Title: Proteins co-purifying with FUS from cultured mouse cells

FUS is an RNA-binding protein involved in transcription, splicing and RNA transport, and mutations in its gene cause a familial form of amyotrophic lateral sclerosis. FUS was expressed as a bait in cultured mouse cells and affinity-purified, and co-purifying proteins were compared with a control pull-down.

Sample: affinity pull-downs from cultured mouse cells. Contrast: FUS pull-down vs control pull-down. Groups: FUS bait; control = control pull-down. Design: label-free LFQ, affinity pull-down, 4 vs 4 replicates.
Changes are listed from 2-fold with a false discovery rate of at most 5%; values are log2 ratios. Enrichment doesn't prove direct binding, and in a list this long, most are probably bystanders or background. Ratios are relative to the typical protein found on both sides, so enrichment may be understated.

Of 1848 proteins compared, 238 were enriched.

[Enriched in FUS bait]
• Fus RNA-binding protein FUS; +7.4, 4/4 agree
• Snrnp70 U1 small nuclear ribonucleoprotein 70 kDa; +7.0, 4/4 agree
• Snrpe Small nuclear ribonucleoprotein E; +6.5, 4/4 agree
• Snrpa U1 small nuclear ribonucleoprotein A; +6.4, 4/4 agree
• Snrpc U1 small nuclear ribonucleoprotein C; +5.9, 4/4 agree
• Snrpd3 Small nuclear ribonucleoprotein Sm D3; +5.8, 4/4 agree
• Snrpd2 Small nuclear ribonucleoprotein Sm D2; +5.7, 4/4 agree
• Snrpb/Snrpn Small nuclear ribonucleoprotein-associated protein B; +5.3, 4/4 agree
• Rps7 Small ribosomal subunit protein eS7; +5.2, 4/4 agree
• Pura Transcriptional activator protein Pur-alpha; +4.8, 4/4 agree
• Smn1 Survival motor neuron protein; +4.8, 4/4 agree
• Rplp2 Large ribosomal subunit protein P2; +4.8, 4/4 agree
• Gemin2 Gem-associated protein 2; +4.5, 4/4 agree
• Prmt1 Protein arginine N-methyltransferase 1; +4.5, 4/4 agree
• Dhx30 ATP-dependent RNA helicase DHX30; +4.4, 4/4 agree
• Rps24 Small ribosomal subunit protein eS24; +4.3, 4/4 agree
• Dhx9 ATP-dependent RNA helicase A; +4.3, 4/4 agree
• Rbm14 RNA-binding protein 14; +4.1, 4/4 agree
• Snrpd1 Small nuclear ribonucleoprotein Sm D1; +4.1, 4/4 agree
• Snrpg Small nuclear ribonucleoprotein G; +4.0, 4/4 agree
• Hnrnpul1 Heterogeneous nuclear ribonucleoprotein U-like protein 1; +4.0, 4/4 agree
• Rps18 Small ribosomal subunit protein uS13; +3.8, 4/4 agree
• Stau2 Double-stranded RNA-binding protein Staufen homolog 2; +3.7, 4/4 agree
• Rps5 Small ribosomal subunit protein uS7; +3.7, 4/4 agree
• Rps15 Small ribosomal subunit protein uS19; +3.6, 4/4 agree
• Prmt5 Protein arginine N-methyltransferase 5; +3.6, 4/4 agree
• Eri1 3'-5' exoribonuclease 1; +3.5, 4/4 agree
• Hnrnpa0 Heterogeneous nuclear ribonucleoprotein A0; +3.5, 4/4 agree
• Elavl2 ELAV-like protein 2; +3.5, 4/4 agree
• Caprin1 Caprin-1; +3.4, 4/4 agree
• Cmss1 Protein CMSS1; +3.4, 4/4 agree
• Rps4x Small ribosomal subunit protein eS4; +3.4, 4/4 agree
• Mrto4 mRNA turnover protein 4 homolog; +3.3, 2/2 agree
• Zcchc9 Zinc finger CCHC domain-containing protein 9; +3.3, 4/4 agree
• Rps3a Small ribosomal subunit protein eS1; +3.3, 4/4 agree
• Rps25 Small ribosomal subunit protein eS25; +3.2, 4/4 agree
• Pwp1 Periodic tryptophan protein 1 homolog; +3.2, 4/4 agree
• Elavl3 ELAV-like protein 3; +3.2, 4/4 agree
• Zfp62 Zinc finger protein 62; +3.2, 4/4 agree
• Ddx31 ATP-dependent DNA helicase DDX31; +3.2, 4/4 agree
• Fmr1 Fragile X messenger ribonucleoprotein 1; +3.2, 4/4 agree
• Srsf10 Serine/arginine-rich splicing factor 10; +3.1, 4/4 agree
• Rpl31 Large ribosomal subunit protein eL31; +3.1, 4/4 agree
• Utp23 rRNA-processing protein UTP23 homolog; +3.1, 4/4 agree
• Srpk2 SRSF protein kinase 2; +3.1, 4/4 agree
• Rps16 Small ribosomal subunit protein uS9; +3.0, 4/4 agree
• Nop9 Nucleolar protein 9; +3.0, 4/4 agree
• Hnrnpa3 Heterogeneous nuclear ribonucleoprotein A3; +3.0, 4/4 agree
• Rps2 Small ribosomal subunit protein uS5; +3.0, 4/4 agree
• Gtpbp4 GTP-binding protein 4; +3.0, 4/4 agree
• Rps19 Small ribosomal subunit protein eS19; +2.9, 4/4 agree
• Purb Transcriptional regulator protein Pur-beta; +2.9, 4/4 agree
• Tra2a Transformer-2 protein homolog alpha; +2.9, 4/4 agree
• Rpl10/Rpl10l Large ribosomal subunit protein uL16; +2.9, 4/4 agree
• Glyr1 Cytokine-like nuclear factor N-PAC; +2.9, 4/4 agree
• Rps28 Small ribosomal subunit protein eS28; +2.9, 4/4 agree
• Rps15a Small ribosomal subunit protein uS8; +2.9, 4/4 agree
• Gnl2 Nucleolar GTP-binding protein 2; +2.9, 4/4 agree
• Rps9 Small ribosomal subunit protein uS4; +2.9, 4/4 agree
• Syncrip Heterogeneous nuclear ribonucleoprotein Q; +2.9, 4/4 agree
• Prkra Interferon-inducible double-stranded RNA-dependent protein kinase activator A; +2.9, 4/4 agree
• Rps13 Small ribosomal subunit protein uS15; +2.8, 4/4 agree
• Rpl15 Large ribosomal subunit protein eL15; +2.8, 4/4 agree
• Rpl12 Large ribosomal subunit protein uL11; +2.8, 4/4 agree
• Elavl1 ELAV-like protein 1; +2.8, 4/4 agree
• Ythdc1 YTH domain-containing protein 1; +2.7, 4/4 agree
• Srpk1 SRSF protein kinase 1; +2.7, 4/4 agree
• Igf2bp3 Insulin-like growth factor 2 mRNA-binding protein 3; +2.7, 4/4 agree
• Mov10 Putative helicase MOV-10; +2.7, 4/4 agree
• Rpl32 Large ribosomal subunit protein eL32; +2.7, 4/4 agree
• Rplp1 Large ribosomal subunit protein P1; +2.7, 4/4 agree
• Nop53 Ribosome biogenesis protein NOP53; +2.7, 4/4 agree
• Spout1 28S rRNA (uridine-N(3))-methyltransferase; +2.7, 4/4 agree
• Rpl9 Large ribosomal subunit protein uL6; +2.7, 4/4 agree
• Gnl3 Guanine nucleotide-binding protein-like 3; +2.7, 4/4 agree
• Tfam Transcription factor A, mitochondrial; +2.7, 4/4 agree
• Pabpc1 Polyadenylate-binding protein 1; +2.7, 4/4 agree
• Srsf1 Serine/arginine-rich splicing factor 1; +2.6, 4/4 agree
• Tarbp2 RISC-loading complex subunit TARBP2; +2.6, 4/4 agree
• Wdr46 WD repeat-containing protein 46; +2.6, 4/4 agree
• Rps26 Small ribosomal subunit protein eS26; +2.6, 4/4 agree
• Rpl19 Large ribosomal subunit protein eL19; +2.6, 4/4 agree
• Rps8 Small ribosomal subunit protein eS8; +2.6, 4/4 agree
• Rrp8 Ribosomal RNA-processing protein 8; +2.6, 4/4 agree
• Dimt1 Dimethyladenosine transferase; +2.6, 4/4 agree
• Wdr77 Methylosome protein WDR77; +2.6, 4/4 agree
• Rps12 Small ribosomal subunit protein eS12; +2.6, 4/4 agree
• Rbmxl1/Rbmx RNA binding motif protein, X-linked-like-1; +2.5, 4/4 agree
• Hnrnpdl Heterogeneous nuclear ribonucleoprotein D-like; +2.5, 4/4 agree
• Pabpc4 Polyadenylate-binding protein; +2.5, 4/4 agree
• Dhx57 Putative ATP-dependent RNA helicase DHX57; +2.5, 4/4 agree
• Rplp0 Large ribosomal subunit protein uL10; +2.5, 4/4 agree
• Rps14 Small ribosomal subunit protein uS11; +2.5, 4/4 agree
• Ilf3 Interleukin enhancer-binding factor 3; +2.5, 4/4 agree
• Mcat Malonyl-CoA-acyl carrier protein transacylase, mitochondrial; +2.5, 4/4 agree
• Rpl18a Large ribosomal subunit protein eL20; +2.5, 4/4 agree
• Rpl13a Large ribosomal subunit protein uL13; +2.5, 4/4 agree
• Rps11 Small ribosomal subunit protein uS17; +2.5, 4/4 agree
• Ddx50 ATP-dependent RNA helicase DDX50; +2.4, 4/4 agree
• Srsf7 Serine/arginine-rich splicing factor 7; +2.4, 4/4 agree
• Dhx36 ATP-dependent DNA/RNA helicase DHX36; +2.4, 4/4 agree
• Rpl17 Large ribosomal subunit protein uL22; +2.4, 4/4 agree
• Ybx1 Y-box-binding protein 1; +2.4, 4/4 agree
• Nxf7 Nuclear RNA export factor 7; +2.4, 4/4 agree
• Rps10 Small ribosomal subunit protein eS10; +2.4, 4/4 agree
• Znf22 Zinc finger protein 22; +2.4, 4/4 agree
• Rps17 Small ribosomal subunit protein eS17; +2.4, 4/4 agree
• Rpl10a Large ribosomal subunit protein uL1; +2.4, 4/4 agree
• Rrs1 Ribosome biogenesis regulatory protein homolog; +2.4, 4/4 agree
• Hnrnpab Heterogeneous nuclear ribonucleoprotein A/B; +2.4, 4/4 agree
• Hnrnpul2 Heterogeneous nuclear ribonucleoprotein U-like protein 2; +2.4, 4/4 agree
• Rpl27a Large ribosomal subunit protein uL15; +2.4, 4/4 agree
• Rpl18 Large ribosomal subunit protein eL18; +2.3, 4/4 agree
• Hnrnpa1 Heterogeneous nuclear ribonucleoprotein A1; +2.3, 4/4 agree
• Rpl7a Large ribosomal subunit protein eL8; +2.3, 4/4 agree
• Rpl5 Large ribosomal subunit protein uL18; +2.3, 4/4 agree
• Rpl3 Large ribosomal subunit protein uL3; +2.3, 4/4 agree
• Rpl27 Large ribosomal subunit protein eL27; +2.3, 4/4 agree
• Gemin5 Gem-associated protein 5; +2.3, 4/4 agree
• Rpl21 Large ribosomal subunit protein eL21; +2.3, 4/4 agree
• Trmt1l tRNA (guanine(27)-N(2))-dimethyltransferase; +2.3, 4/4 agree
• H1-3 Histone H1.3; +2.2, 4/4 agree
• Rbm34 RNA-binding protein 34; +2.2, 4/4 agree
• Upf1 Regulator of nonsense transcripts 1; +2.2, 4/4 agree
• Ssb Lupus La protein homolog; +2.2, 4/4 agree
• Ngrn Neugrin; +2.2, 4/4 agree
• Ebna1bp2 Probable rRNA-processing protein EBP2; +2.2, 4/4 agree
• Srsf4 Serine/arginine-rich splicing factor 4; +2.2, 4/4 agree
• Brix1 Ribosome biogenesis protein BRX1 homolog; +2.2, 4/4 agree
• Rpl6 Large ribosomal subunit protein eL6; +2.2, 4/4 agree
• Lig3 DNA ligase 3; +2.2, 4/4 agree
• Rps23 Small ribosomal subunit protein uS12; +2.2, 4/4 agree
• Rpl4 Large ribosomal subunit protein uL4; +2.2, 4/4 agree
• Pym1 Partner of Y14 and mago; +2.2, 4/4 agree
• Hnrnpu Heterogeneous nuclear ribonucleoprotein U; +2.2, 4/4 agree
• Pinx1 PIN2/TERF1-interacting telomerase inhibitor 1; +2.2, 4/4 agree
• H1f10 H1 histone family, member X; +2.1, 4/4 agree
• Chlsn Cholesin; +2.1, 4/4 agree
• Rsl1d1 Ribosomal L1 domain-containing protein 1; +2.1, 4/4 agree
• Stau1 Double-stranded RNA-binding protein Staufen homolog 1; +2.1, 4/4 agree
• Rpl36 Large ribosomal subunit protein eL36; +2.1, 4/4 agree
• Rps6 Small ribosomal subunit protein eS6; +2.1, 4/4 agree
• Lyar Cell growth-regulating nucleolar protein; +2.1, 4/4 agree
• Hnrnpa2b1 Heterogeneous nuclear ribonucleoproteins A2/B1; +2.1, 4/4 agree
• Ythdc2 3'-5' RNA helicase YTHDC2; +2.1, 4/4 agree
• Fxr2 RNA-binding protein FXR2; +2.1, 4/4 agree
• Znf512 Zinc finger protein 512; +2.1, 4/4 agree
• Top1 DNA topoisomerase 1; +2.1, 4/4 agree
• Hp1bp3 Heterochromatin protein 1-binding protein 3; +2.1, 4/4 agree
• H1-1 Histone H1.1; +2.1, 4/4 agree
• Ccdc137 Coiled-coil domain-containing protein 137; +2.1, 4/4 agree
• Ddx54 ATP-dependent RNA helicase DDX54; +2.1, 4/4 agree
• Rpl37a Large ribosomal subunit protein eL43; +2.1, 4/4 agree
• Ddx24 ATP-dependent RNA helicase DDX24; +2.1, 4/4 agree
• Lin28a Protein lin-28 homolog A; +2.0, 4/4 agree
• Rbm6 RNA binding motif protein 6; +2.0, 4/4 agree
• FAM120A Constitutive coactivator of PPAR-gamma-like protein 1; +2.0, 4/4 agree
• Ltv1 Protein LTV1 homolog; +2.0, 4/4 agree
• Ddx56 Probable ATP-dependent RNA helicase DDX56; +2.0, 4/4 agree
• Nifk MKI67 FHA domain-interacting nucleolar phosphoprotein; +2.0, 4/4 agree
• Rpl23a Large ribosomal subunit protein uL23; +2.0, 4/4 agree
• Riox1 Ribosomal oxygenase 1; +2.0, 4/4 agree
• Mrps34 Small ribosomal subunit protein mS34; +2.0, 4/4 agree
• D3YXG3; +2.0, 4/4 agree
• Gemin7 Gem-associated protein 7; +2.0, 4/4 agree
• Nol12 Nucleolar protein 12; +2.0, 4/4 agree
• Ybx3 Y-box-binding protein 3; +2.0, 4/4 agree
• Ddx21 Nucleolar RNA helicase 2; +1.9, 4/4 agree
• Tra2b Transformer-2 protein homolog beta; +1.9, 4/4 agree
• Rpl30 Large ribosomal subunit protein eL30; +1.9, 4/4 agree
• Mrps23 Small ribosomal subunit protein mS23; +1.9, 4/4 agree
• Mrpl40 Large ribosomal subunit protein mL40; +1.9, 4/4 agree
• Q3U6N9 UPF0488 protein C8orf33 homolog; +1.9, 4/4 agree
• Rpl8 Large ribosomal subunit protein uL2; +1.9, 4/4 agree
• Myef2 Myelin expression factor 2; +1.9, 4/4 agree
• Ddx5 Probable ATP-dependent RNA helicase DDX5; +1.9, 4/4 agree
• Fbl rRNA 2'-O-methyltransferase fibrillarin; +1.9, 4/4 agree
• Rexo4 RNA exonuclease 4; +1.9, 4/4 agree
• Rpl23 Large ribosomal subunit protein uL14; +1.9, 4/4 agree
• Larp1 La-related protein 1; +1.9, 4/4 agree
• Znf48 Zinc finger protein 48; +1.9, 4/4 agree
• Zfp91 E3 ubiquitin-protein ligase ZFP91; +1.9, 4/4 agree
• H1-2 Histone H1.2; +1.8, 4/4 agree
• Ftsj3 pre-rRNA 2'-O-ribose RNA methyltransferase FTSJ3; +1.8, 4/4 agree
• Fam120c Constitutive coactivator of PPAR-gamma-like protein 2; +1.8, 4/4 agree
• Rpl26 Large ribosomal subunit protein uL24; +1.8, 4/4 agree
• H1-0 Histone H1.0; +1.8, 4/4 agree
• Luc7l Putative RNA-binding protein Luc7-like 1; +1.8, 4/4 agree
• Rpf2 Ribosome production factor 2 homolog; +1.8, 4/4 agree
• Rbm28 RNA-binding protein 28; +1.8, 4/4 agree
• Znf800 Zinc finger protein 800; +1.8, 4/4 agree
• Hnrnpd Heterogeneous nuclear ribonucleoprotein D0; +1.8, 4/4 agree
• Fxr1 RNA-binding protein FXR1; +1.8, 4/4 agree
• G3bp2 Ras GTPase-activating protein-binding protein 2; +1.8, 4/4 agree
• Rps3 Small ribosomal subunit protein uS3; +1.8, 4/4 agree
• Hnrnpm Heterogeneous nuclear ribonucleoprotein M; +1.8, 4/4 agree
• Pop1 Processing of precursor 1, ribonuclease P/MRP family, (S. cerevisiae); +1.7, 4/4 agree
• Bysl Bystin; +1.7, 4/4 agree
• Mrps14 Small ribosomal subunit protein uS14m; +1.7, 4/4 agree
• Rpl35 Large ribosomal subunit protein uL29; +1.7, 4/4 agree
• Ccdc106 Coiled-coil domain-containing protein 106; +1.7, 4/4 agree
• Ppan Suppressor of SWI4 1 homolog; +1.7, 4/4 agree
• Ddx52 Probable ATP-dependent RNA helicase DDX52; +1.7, 4/4 agree
• Bms1 BMS1 homolog, ribosome assembly protein (Yeast); +1.7, 4/4 agree
• Nvl Nuclear valosin-containing protein-like; +1.7, 4/4 agree
• Mrps31 Small ribosomal subunit protein mS31; +1.7, 4/4 agree
• Q9D937 Uncharacterized protein C11orf98 homolog; +1.6, 4/4 agree
• Rbms1 RNA-binding motif, single-stranded-interacting protein 1; +1.6, 4/4 agree
• Banf1 Barrier-to-autointegration factor; +1.6, 4/4 agree
• Mrps26 Small ribosomal subunit protein mS26; +1.6, 4/4 agree
• Znf260 Zinc finger protein 260; +1.6, 4/4 agree
• Larp4 La-related protein 4; +1.5, 4/4 agree
• Znf668 Zinc finger protein 668; +1.5, 4/4 agree
• Ilf2 Interleukin enhancer-binding factor 2; +1.5, 4/4 agree
• Rsbn1 Lysine-specific demethylase 9; +1.5, 4/4 agree
• Zscan29 Zinc finger SCAN domains 29; +1.5, 3/3 agree
• Matr3 Matrin-3; +1.5, 4/4 agree
• Knop1 Lysine-rich nucleolar protein 1; +1.5, 4/4 agree
• Usp7 Ubiquitin carboxyl-terminal hydrolase 7; +1.5, 2/2 agree
• Grsf1 G-rich sequence factor 1; +1.5, 4/4 agree
• Utp18 U3 small nucleolar RNA-associated protein 18 homolog; +1.5, 4/4 agree
• Rpl11 Large ribosomal subunit protein uL5; +1.5, 4/4 agree
• Zfp273 Zinc finger protein 271; +1.4, 4/4 agree
• Ddx55 ATP-dependent RNA helicase DDX55; +1.4, 4/4 agree
• Srsf5 Serine/arginine-rich splicing factor 5; +1.4, 4/4 agree
• Ahdc1 Transcription factor Gibbin; +1.4, 4/4 agree
• Dgki Diacylglycerol kinase iota; +1.3, 4/4 agree
• Tdrd3 Tudor domain-containing protein 3; +1.3, 4/4 agree

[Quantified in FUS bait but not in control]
• Parp2 Poly [ADP-ribose] polymerase 2; 4/4 replicates
• Kri1 Protein KRI1 homolog; 4/4 replicates
• Dhrs4 Dehydrogenase/reductase SDR family member 4; 4/4 replicates
• Rbm19 Probable RNA-binding protein 19; 4/4 replicates
• Lsm11 U7 snRNA-associated Sm-like protein LSm11; 4/4 replicates
• Nkrf NF-kappa-B-repressing factor; 4/4 replicates
• Plekho1 Pleckstrin homology domain-containing family O member 1; 4/4 replicates
• Safb2 Scaffold attachment factor B2; 4/4 replicates
• Helz2 3'-5' exoribonuclease HELZ2; 4/4 replicates
• Znf672 Zinc finger protein 672; 4/4 replicates

The strongest partners are core components of the U1 small nuclear ribonucleoprotein (Snrnp70, Snrpa, Snrpc and the Sm proteins), together with SMN and Gemin2, consistent with the known link between FUS, U1 snRNP and the SMN complex. Arginine methyltransferases Prmt1 and Prmt5, which methylate FUS, are also enriched. Ribosomal proteins and RNA helicases are common in RNA-binding protein pull-downs and may co-purify through shared RNA.